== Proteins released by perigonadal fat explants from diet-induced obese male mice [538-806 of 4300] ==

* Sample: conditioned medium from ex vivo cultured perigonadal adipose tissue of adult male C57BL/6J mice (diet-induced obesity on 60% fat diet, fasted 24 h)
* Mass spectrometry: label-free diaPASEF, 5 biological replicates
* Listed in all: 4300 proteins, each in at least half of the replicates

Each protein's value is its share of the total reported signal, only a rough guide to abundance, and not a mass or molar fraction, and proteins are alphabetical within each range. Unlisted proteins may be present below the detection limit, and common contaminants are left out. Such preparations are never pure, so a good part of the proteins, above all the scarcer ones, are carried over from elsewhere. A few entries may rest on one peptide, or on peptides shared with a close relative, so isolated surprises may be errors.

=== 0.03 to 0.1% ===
* Peroxisomal acyl-coenzyme A oxidase 1 (Acox1) | annotated in: peroxisome
* Long-chain-fatty-acid--CoA ligase 1 (Acsl1) | annotated in: mitochondrion and peroxisome
* Actin-related protein 2 (Actr2) | annotated in: cytoplasm and cytoskeleton
* Acylphosphatase-2 (Acyp2)
* Adenosine kinase (Adk) | annotated in: nucleus and cytoplasm
* GTP:AMP phosphotransferase AK3, mitochondrial (Ak3) | annotated in: mitochondrion
* AP-2 complex subunit alpha-1 (Ap2a1) | annotated in: cell membrane and membrane
* Actin-related protein 2/3 complex subunit 1B (Arpc1b) | annotated in: cytoplasm and cytoskeleton
* Atlastin-3 (Atl3) | annotated in: endoplasmic reticulum
* V-type proton ATPase subunit E 1 (Atp6v1e1) | annotated in: apical cell membrane and cytoplasmic vesicle
* Bromodomain adjacent to zinc finger domain protein 2A (Baz2a) | annotated in: nucleus and nucleolus
* Complement C1q subcomponent subunit C (C1qc) | annotated in: secreted and cell surface
* Complement C5 (C5) | annotated in: secreted and target cell membrane
* T-complex protein 1 subunit beta (Cct2) | annotated in: cytoplasm
* Cell division control protein 42 homolog (Cdc42) | annotated in: cell membrane and midbody
* Collagen alpha-1(XVIII) chain (Col18a1) | annotated in: secreted and extracellular space
* Coronin-1B (Coro1b) | annotated in: cytoplasm and cytoskeleton
* Adapter molecule crk (Crk) | annotated in: cytoplasm and cell membrane
* Lambda-crystallin homolog (Cryl1) | annotated in: cytoplasm
* CTP synthase 2 (Ctps2)
* Src substrate cortactin (Cttn) | annotated in: cytoplasm and cytoskeleton
* Cytoplasmic dynein 1 intermediate chain 2 (Dync1i2) | annotated in: cytoplasm and cytoskeleton
* Dynein light chain roadblock-type 1 (Dynlrb1) | annotated in: cytoplasm and cytoskeleton
* EGF-containing fibulin-like extracellular matrix protein 1 (Efemp1) | annotated in: secreted and extracellular space
* EF-hand domain-containing protein D2 (Efhd2) | annotated in: membrane raft
* Eukaryotic translation initiation factor 3 subunit A (Eif3a) | annotated in: cytoplasm and cytoskeleton
* Eukaryotic translation initiation factor 3 subunit G (Eif3g) | annotated in: cytoplasm and nucleus
* Eukaryotic translation initiation factor 3 subunit J-A (Eif3j1) | annotated in: cytoplasm
* Eukaryotic translation initiation factor 4E (Eif4e) | annotated in: cytoplasm and p-body
* S-formylglutathione hydrolase (Esd) | annotated in: cytoplasm and cytoplasmic vesicle
* Fibrinogen beta chain (Fgb) | annotated in: secreted
* Protein furry homolog (Fry) | annotated in: cytoplasm and cytoskeleton
* Follistatin-related protein 1 (Fstl1) | annotated in: secreted
* Glycerol kinase (Gk) | annotated in: mitochondrion and nucleus
* Glutamate dehydrogenase 1, mitochondrial (Glud1) | annotated in: mitochondrion and endoplasmic reticulum
* Guanine nucleotide-binding protein G(i) subunit alpha-1 (Gnai1) | annotated in: nucleus and cytoplasm
* Glutathione peroxidase 1 (Gpx1) | annotated in: cytoplasm and mitochondrion
* Phospholipid hydroperoxide glutathione peroxidase GPX4 (Gpx4) | annotated in: mitochondrion and cytoplasm
* Glutathione synthetase (Gss)
* Glycogenin-1 (Gyg1) | annotated in: cytoplasm and nucleus
* H-2 class I histocompatibility antigen, Q10 alpha chain (H2-Q10) | annotated in: membrane
* Hydroxyacylglutathione hydrolase, mitochondrial (Hagh) | annotated in: mitochondrion and cytoplasm
* Hexokinase-2 (Hk2) | annotated in: mitochondrion and cytoplasm
* Heterogeneous nuclear ribonucleoprotein A/B (Hnrnpab) | annotated in: nucleus and cytoplasm
* Heterogeneous nuclear ribonucleoprotein D-like (Hnrnpdl) | annotated in: nucleus and cytoplasm
* Lysine--tRNA ligase (Kars1) | annotated in: cytoplasm and cytosol
* Trans-L-3-hydroxyproline dehydratase (L3hypdh)
* Leucine zipper transcription factor-like protein 1 (Lztfl1) | annotated in: cytoplasm
* Macrophage migration inhibitory factor (Mif) | annotated in: secreted and cytoplasm
* Mitochondrial fission regulator 1-like (Mtfr1l) | annotated in: mitochondrion
* E3 ubiquitin-protein ligase NEDD4 (Nedd4) | annotated in: cytoplasm and nucleus
* Deaminated glutathione amidase (Nit1) | annotated in: mitochondrion and cytoplasm
* Neurolysin, mitochondrial (Nln) | annotated in: mitochondrion and cytoplasm
* Nucleophosmin (Npm1) | annotated in: nucleus and nucleolus
* 5'(3')-deoxyribonucleotidase, cytosolic type (Nt5c) | annotated in: cytoplasm
* Peroxisomal coenzyme A diphosphatase NUDT7 (Nudt7) | annotated in: peroxisome
* Ubiquitin thioesterase OTUB1 (Otub1) | annotated in: cytoplasm
* Succinyl-CoA:3-ketoacid coenzyme A transferase 1, mitochondrial (Oxct1) | annotated in: mitochondrion
* Platelet-activating factor acetylhydrolase IB subunit beta (Pafah1b1) | annotated in: cytoplasm and cytoskeleton
* Bifunctional phosphoribosylaminoimidazole carboxylase/phosphoribosylaminoimidazole succinocarboxamide synthetase (Paics)
* Serine/threonine-protein kinase PAK 2 (Pak2) | annotated in: cytoplasm and nucleus
* Alpha-parvin (Parva) | annotated in: cell junction and focal adhesion
* Beta-parvin (Parvb) | annotated in: cell junction and focal adhesion
* Protein-L-isoaspartate(D-aspartate) O-methyltransferase (Pcmt1) | annotated in: cytoplasm and cytosol
* 6-phosphogluconolactonase (Pgls) | annotated in: cytoplasm
* Phosphomannomutase 2 (Pmm2) | annotated in: cytoplasm
* Periostin (Postn) | annotated in: Golgi and secreted
* Protein phosphatase 1B (Ppm1b) | annotated in: cytoplasm and cytosol
* Serine/threonine-protein phosphatase PP1-beta catalytic subunit (Ppp1cb) | annotated in: cytoplasm and nucleus
* Ribose-phosphate pyrophosphokinase 1 (Prps1)
* Proteasome subunit alpha type-3 (Psma3) | annotated in: cytoplasm and nucleus
* 26S proteasome non-ATPase regulatory subunit 11 (Psmd11)
* Arginine--tRNA ligase, cytoplasmic (Rars1) | annotated in: cytoplasm and cytosol
* Histone-binding protein RBBP7 (Rbbp7) | annotated in: nucleus
* Resistin (Retn) | annotated in: secreted
* 2-iminobutanoate/2-iminopropanoate deaminase (Rida) | annotated in: cytoplasm and nucleus
* Large ribosomal subunit protein uL1 (Rpl10a) | annotated in: cytoplasm
* Small ribosomal subunit protein eS28 (Rps28) | annotated in: cytoplasm and cytosol
* Protein S100-A13 (S100a13) | annotated in: cytoplasm and secreted
* Deoxynucleoside triphosphate triphosphohydrolase SAMHD1 (Samhd1) | annotated in: nucleus and chromosome
* Sec1 family domain-containing protein 1 (Scfd1) | annotated in: cytoplasm and endoplasmic reticulum
* Septin-7 (Septin7) | annotated in: cytoplasm and chromosome
* Long-chain fatty acid transport protein 1 (Slc27a1) | annotated in: cell membrane and mitochondrion
* Staphylococcal nuclease domain-containing protein 1 (Snd1) | annotated in: cytoplasm and nucleus
* Sorbitol dehydrogenase (Sord) | annotated in: mitochondrion and cell projection
* Threonine--tRNA ligase 1, cytoplasmic (Tars1) | annotated in: cytoplasm
* Tubulin-specific chaperone A (Tbca) | annotated in: cytoplasm and cytoskeleton
* Tubulin-folding cofactor B (Tbcb) | annotated in: cytoplasm and cytoskeleton
* Transforming growth factor-beta-induced protein ig-h3 (Tgfbi) | annotated in: secreted and extracellular space
* Tumor protein D52 (Tpd52)
* Tubulin polymerization-promoting protein family member 3 (Tppp3) | annotated in: cytoplasm and cytoskeleton
* Tetratricopeptide repeat protein 38 (Ttc38)
* Ubiquitin recognition factor in ER-associated degradation protein 1 (Ufd1) | annotated in: nucleus and cytoplasm
* Vesicle-associated membrane protein-associated protein A (Vapa) | annotated in: endoplasmic reticulum and cell membrane
* Xaa-Pro aminopeptidase 1 (Xpnpep1) | annotated in: cytoplasm and cytosol

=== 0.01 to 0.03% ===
* Angiotensinogen (Agt) | annotated in: secreted
* Activator of 90 kDa heat shock protein ATPase homolog 1 (Ahsa1) | annotated in: cytoplasm and cytosol
* Alpha-aminoadipic semialdehyde dehydrogenase (Aldh7a1) | annotated in: cytoplasm and cytosol
* 4-trimethylaminobutyraldehyde dehydrogenase (Aldh9a1) | annotated in: cytoplasm and cytosol
* UDP-N-acetylglucosamine transferase subunit ALG13 (Alg13) | annotated in: endoplasmic reticulum
* Protein AMBP (Ambp) | annotated in: secreted and endoplasmic reticulum
* AP-2 complex subunit alpha-2 (Ap2a2) | annotated in: cell membrane and membrane
* Methylthioribulose-1-phosphate dehydratase (Apip) | annotated in: cytoplasm
* Ubiquitin-like-conjugating enzyme ATG3 (Atg3) | annotated in: cytoplasm
* BAG family molecular chaperone regulator 3 (Bag3) | annotated in: nucleus and cytoplasm
* Basal cell adhesion molecule (Bcam) | annotated in: cell membrane
* Branched-chain-amino-acid aminotransferase, mitochondrial (Bcat2) | annotated in: mitochondrion
* Biglycan (Bgn) | annotated in: secreted and extracellular space
* Serine hydrolase BPHL (Bphl) | annotated in: mitochondrion
* Complement component C8 gamma chain (C8g) | annotated in: secreted and target cell membrane
* Carbonic anhydrase 1 (Ca1) | annotated in: cytoplasm
* Carbonic anhydrase 5B, mitochondrial (Ca5b) | annotated in: mitochondrion
* Calumenin (Calu) | annotated in: endoplasmic reticulum and Golgi
* Cullin-associated NEDD8-dissociated protein 1 (Cand1) | annotated in: cytoplasm and nucleus
* Calpain-1 catalytic subunit (Capn1) | annotated in: cytoplasm and cell membrane
* Caprin-1 (Caprin1) | annotated in: cytoplasm and cytoplasmic ribonucleoprotein granule
* Calcium-regulated heat stable protein 1 (Carhsp1) | annotated in: cytoplasm and p-body
* T-complex protein 1 subunit gamma (Cct3) | annotated in: cytoplasm
* T-complex protein 1 subunit delta (Cct4) | annotated in: cytoplasm and melanosome
* T-complex protein 1 subunit epsilon (Cct5) | annotated in: cytoplasm and cytoskeleton
* T-complex protein 1 subunit zeta (Cct6a) | annotated in: cytoplasm
* Monocyte differentiation antigen CD14 (Cd14) | annotated in: cell membrane and secreted
* Endosialin (Cd248) | annotated in: membrane
* Cofilin-2 (Cfl2) | annotated in: nucleus and cytoplasm
* Chloride intracellular channel protein 1 (Clic1) | annotated in: nucleus and cytoplasm
* Collagen alpha-1(I) chain (Col1a1) | annotated in: secreted and extracellular space
* Coatomer subunit beta' (Copb2) | annotated in: cytoplasm and cytosol
* Coatomer subunit epsilon (Cope) | annotated in: cytoplasm and Golgi
* Coatomer subunit gamma-1 (Copg1) | annotated in: cytoplasm and cytosol
* COP9 signalosome complex subunit 2 (Cops2) | annotated in: cytoplasm and nucleus
* COP9 signalosome complex subunit 4 (Cops4) | annotated in: cytoplasm and nucleus
* COP9 signalosome complex subunit 5 (Cops5) | annotated in: cytoplasm and cytosol
* COP9 signalosome complex subunit 8 (Cops8) | annotated in: cytoplasm and nucleus
* Coatomer subunit zeta-1 (Copz1) | annotated in: cytoplasm and Golgi
* Carboxypeptidase N subunit 2 (Cpn2) | annotated in: secreted
* Exportin-2 (Cse1l) | annotated in: cytoplasm and nucleus
* Cytochrome b5 type B (Cyb5b) | annotated in: mitochondrion
* Aspartate--tRNA ligase, cytoplasmic (Dars1) | annotated in: cytoplasm
* DNA damage-binding protein 1 (Ddb1) | annotated in: cytoplasm and nucleus
* Dystrophin (Dmd) | annotated in: cell membrane and sarcolemma
* Dihydropyrimidinase-related protein 3 (Dpysl3) | annotated in: cytoplasm and cell projection
* Dynein light chain 2, cytoplasmic (Dynll2) | annotated in: cytoplasm and cytoskeleton
* Enoyl-CoA hydratase, mitochondrial (Echs1) | annotated in: mitochondrion
* Epidermal growth factor receptor (Egfr) | annotated in: cell membrane and endoplasmic reticulum
* Eukaryotic translation initiation factor 3 subunit L (Eif3l) | annotated in: cytoplasm
* Eukaryotic translation initiation factor 4B (Eif4b)
* Eukaryotic translation initiation factor 4 gamma 1 (Eif4g1) | annotated in: cytoplasm and nucleus
* Eukaryotic translation initiation factor 4H (Eif4h) | annotated in: cytoplasm and perinuclear region
* Elongin-C (Eloc) | annotated in: nucleus
* Enolase-phosphatase E1 (Enoph1) | annotated in: cytoplasm and nucleus
* Farnesyl pyrophosphate synthase (Fdps) | annotated in: cytoplasm
* Peptidyl-prolyl cis-trans isomerase FKBP1A (Fkbp1a) | annotated in: cytoplasm and cytosol
* Peptidyl-prolyl cis-trans isomerase FKBP3 (Fkbp3) | annotated in: nucleus
* Peptidyl-prolyl cis-trans isomerase FKBP5 (Fkbp5) | annotated in: cytoplasm and nucleus
* RNA-binding protein FUS (Fus) | annotated in: nucleus
* Glycine--tRNA ligase (Gars1) | annotated in: cytoplasm and mitochondrion
* Trifunctional purine biosynthetic protein adenosine-3 (Gart)
* Glutamate--cysteine ligase regulatory subunit (Gclm)
* GDP-L-fucose synthase (Gfus)
* ADP-ribosylation factor-binding protein GGA1 (Gga1) | annotated in: Golgi and endosome membrane
* Ganglioside GM2 activator (Gm2a) | annotated in: lysosome
* Beta-glucuronidase (Gusb) | annotated in: lysosome and endoplasmic reticulum
* Histone H1.1 (H1-1) | annotated in: nucleus and chromosome
* Histone H1.2 (H1-2) | annotated in: nucleus and chromosome
* Histidine--tRNA ligase, cytoplasmic (Hars1) | annotated in: cytoplasm
* Vigilin (Hdlbp) | annotated in: cytoplasm and nucleus
* High mobility group protein B1 (Hmgb1) | annotated in: nucleus and cytoplasm
* Heterogeneous nuclear ribonucleoprotein D0 (Hnrnpd) | annotated in: nucleus and cytoplasm
* Heterogeneous nuclear ribonucleoprotein H (Hnrnph1) | annotated in: nucleus and nucleoplasm
* Heat shock protein 105 kDa (Hsph1) | annotated in: cytoplasm and nucleus
* Isopentenyl-diphosphate Delta-isomerase 1 (Idi1) | annotated in: peroxisome
* Immunoglobulin superfamily containing leucine-rich repeat protein (Islr) | annotated in: secreted
* Inter-alpha-trypsin inhibitor heavy chain H1 (Itih1) | annotated in: secreted
* Inter-alpha-trypsin inhibitor heavy chain H2 (Itih2) | annotated in: secreted
* Endoribonuclease LACTB2 (Lactb2) | annotated in: mitochondrion
* Lipopolysaccharide-binding protein (Lbp) | annotated in: secreted and cytoplasmic granule membrane
* Epididymal-specific lipocalin-5 (Lcn5) | annotated in: secreted
* LIM and senescent cell antigen-like-containing domain protein 1 (Lims1) | annotated in: cell junction and focal adhesion
* Lipoprotein lipase (Lpl) | annotated in: cell membrane and secreted
* Protein LZIC (Lzic)
* Microtubule-associated protein 1A (Map1a) | annotated in: cytoplasm and cytoskeleton
* Microtubule-associated protein 1 light chain 3 beta (Map1lc3b) | annotated in: cytoplasmic vesicle and autophagosome membrane
* Mitogen-activated protein kinase 14 (Mapk14) | annotated in: cytoplasm and nucleus
* Mitogen-activated protein kinase 3 (Mapk3) | annotated in: cytoplasm and nucleus
* Microtubule-associated protein RP/EB family member 1 (Mapre1) | annotated in: cytoplasm and cytoskeleton
* Magnesium-dependent phosphatase 1 (Mdp1)
* Metallothionein-2 (Mt2)
* Murinoglobulin-2 (Mug2) | annotated in: secreted
* Major urinary protein 2 (Mup2) | annotated in: secreted
* Myosin-9 (Myh9) | annotated in: cytoplasm and cytoskeleton
* Neurocalcin-delta (Ncald)
* Ribosyldihydronicotinamide dehydrogenase [quinone] (Nqo2) | annotated in: cytoplasm
* Nucleobindin-1 (Nucb1) | annotated in: Golgi and cytoplasm
* Nuclear transport factor 2 (Nutf2) | annotated in: cytoplasm and cytosol
* Oxysterol-binding protein-related protein 9 (Osbpl9) | annotated in: late endosome membrane and Golgi
* Prolyl 3-hydroxylase 2 (P3h2) | annotated in: endoplasmic reticulum and sarcoplasmic reticulum
* Proliferation-associated protein 2G4 (Pa2g4) | annotated in: cytoplasm and nucleus
* PALM2-AKAP2 fusion protein (Pakap) | annotated in: apical cell membrane
* Propionyl-CoA carboxylase beta chain, mitochondrial (Pccb) | annotated in: mitochondrion
* Procollagen C-endopeptidase enhancer 1 (Pcolce) | annotated in: secreted
* Peptidase inhibitor 16 (Pi16) | annotated in: secreted
* Phosphatidylinositol-binding clathrin assembly protein (Picalm) | annotated in: cell membrane and membrane
* Phosphatidylinositol transfer protein beta isoform (Pitpnb) | annotated in: Golgi and endoplasmic reticulum
* Phospholipase A-2-activating protein (Plaa) | annotated in: nucleus and cytoplasm
* Perilipin-3 (Plin3) | annotated in: lipid droplet and endosome membrane
* Plexin-A4 (Plxna4) | annotated in: cell membrane
* Peptidyl-prolyl cis-trans isomerase C (Ppic) | annotated in: cytoplasm
* Prolargin (Prelp) | annotated in: secreted and extracellular space
* Endothelial protein C receptor (Procr) | annotated in: membrane
* Ribose-phosphate pyrophosphokinase 2 (Prps2)
* Proteasome subunit alpha type-2 (Psma2) | annotated in: cytoplasm and nucleus
* Proteasome subunit alpha type-4 (Psma4) | annotated in: cytoplasm and nucleus
* 26S proteasome non-ATPase regulatory subunit 13 (Psmd13)
* 26S proteasome non-ATPase regulatory subunit 2 (Psmd2)
* 26S proteasome non-ATPase regulatory subunit 3 (Psmd3)
* 26S proteasome non-ATPase regulatory subunit 5 (Psmd5)
* 26S proteasome non-ATPase regulatory subunit 7 (Psmd7)
* 26S proteasome non-ATPase regulatory subunit 9 (Psmd9)
* Phosphoserine phosphatase (Psph) | annotated in: cytoplasm and cytosol
* Polypyrimidine tract-binding protein 1 (Ptbp1) | annotated in: nucleus
* Parathymosin (Ptms)
* Tyrosine-protein phosphatase non-receptor type 11 (Ptpn11) | annotated in: cytoplasm
* Peroxidasin homolog (Pxdn) | annotated in: secreted and extracellular space
* UV excision repair protein RAD23 homolog A (Rad23a) | annotated in: nucleus
* Ran-specific GTPase-activating protein (Ranbp1)
* RNA-binding protein 3 (Rbm3) | annotated in: nucleus and cytoplasm
* Resistin-like alpha (Retnla) | annotated in: secreted
* Transforming protein RhoA (Rhoa) | annotated in: cell membrane and cytoplasm
* Regulator of microtubule dynamics protein 1 (Rmdn1) | annotated in: cytoplasm and cytoskeleton
* Ribulose-phosphate 3-epimerase (Rpe)
* Large ribosomal subunit protein uL18 (Rpl5) | annotated in: cytoplasm and nucleus
* Large ribosomal subunit protein uL30 (Rpl7) | annotated in: cytoplasm
* Small ribosomal subunit protein eS10 (Rps10) | annotated in: cytoplasm and nucleus
* Small ribosomal subunit protein uS11 (Rps14) | annotated in: cytoplasm and nucleus
* Small ribosomal subunit protein uS9 (Rps16) | annotated in: cytoplasm and nucleus
* Small ribosomal subunit protein uS13 (Rps18) | annotated in: cytoplasm
* Small ribosomal subunit protein eS19 (Rps19) | annotated in: cytoplasm and nucleus
* Small ribosomal subunit protein eS21 (Rps21) | annotated in: cytoplasm and cytosol
* Small ribosomal subunit protein eS7 (Rps7) | annotated in: cytoplasm and cytoskeleton
* Small ribosomal subunit protein uS4 (Rps9) | annotated in: cytoplasm and nucleus
* Small ribosomal subunit protein uS2 (Rpsa) | annotated in: cell membrane and cytoplasm
* Succinate dehydrogenase [ubiquinone] iron-sulfur subunit, mitochondrial (Sdhb) | annotated in: mitochondrion
* Vesicle-trafficking protein SEC22b (Sec22b) | annotated in: endoplasmic reticulum and Golgi
* Septin-11 (Septin11) | annotated in: cytoplasm and cytoskeleton
* Septin-2 (Septin2) | annotated in: cytoplasm and cytoskeleton
* Septin-8 (Septin8) | annotated in: cytoplasm and cytoskeleton
* Septin-9 (Septin9) | annotated in: cytoplasm and cytoskeleton
* Heparin cofactor 2 (Serpind1)
* Epsilon-sarcoglycan (Sgce) | annotated in: cell membrane and sarcolemma
* Tyrosine-protein phosphatase non-receptor type substrate 1 (Sirpa) | annotated in: membrane
* Small nuclear ribonucleoprotein Sm D3 (Snrpd3) | annotated in: cytoplasm and cytosol
* Sorting nexin-1 (Snx1) | annotated in: endosome membrane and Golgi
* Sorting nexin-2 (Snx2) | annotated in: early endosome membrane and cell projection
* Sorting nexin-6 (Snx6) | annotated in: early endosome membrane and cytoplasmic vesicle
* SPARC-like protein 1 (Sparcl1) | annotated in: secreted and extracellular space
* Syntaxin-12 (Stx12) | annotated in: endosome membrane and Golgi
* Succinate--CoA ligase [ADP-forming] subunit beta, mitochondrial (Sucla2) | annotated in: mitochondrion
* T-complex protein 1 subunit alpha (Tcp1) | annotated in: cytoplasm and cytosol
* Talin-2 (Tln2) | annotated in: cytoplasm and cell junction
* Tropomodulin-3 (Tmod3) | annotated in: cytoplasm and cytoskeleton
* Lamina-associated polypeptide 2, isoforms alpha/zeta (Tmpo) | annotated in: nucleus and chromosome
* Tubulin alpha-4A chain (Tuba4a) | annotated in: cytoplasm and cytoskeleton
* Tubulin beta-3 chain (Tubb3) | annotated in: cytoplasm and cytoskeleton
* UDP-N-acetylhexosamine pyrophosphorylase-like protein 1 (Uap1l1)
* Protein VAC14 homolog (Vac14) | annotated in: endosome membrane and microsome membrane
* Synaptic vesicle membrane protein VAT-1 homolog (Vat1) | annotated in: cytoplasm and mitochondrion
* Vacuolar protein sorting-associated protein 45 (Vps45) | annotated in: Golgi and endosome membrane
* WD repeat-containing protein 11 (Wdr11) | annotated in: cytoplasm and cytoskeleton
* Synaptobrevin homolog YKT6 (Ykt6) | annotated in: cytoplasm and cytosol